# VIT_04s0008g01410 (RanBD1 domain-containing protein) in Vitis vinifera

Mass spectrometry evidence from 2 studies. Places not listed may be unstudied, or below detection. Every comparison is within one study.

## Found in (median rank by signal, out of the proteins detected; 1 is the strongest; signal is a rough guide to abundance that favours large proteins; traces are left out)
* leaf petiole | no. 810 of 3900 (1 study)
* berry skin (Vitis vinifera with Vitis berlandieri with Vitis riparia) | no. 590 of 1000 (1 study)
* leaf petiole (Vitis vinifera with Grapevine red blotch virus) | no. 1200 of 4000 (1 study)
* berry skin | no. 660 of 1000 (1 study)
* leaf (Vitis vinifera with Grapevine red blotch virus) | no. 1100 of 3000 (1 study)
* leaf | no. 1100 of 2900 (1 study)
* young leaf | no. 1100 of 2400 (1 study)
* young leaf (Vitis vinifera with Grapevine red blotch virus) | no. 1200 of 2400 (1 study)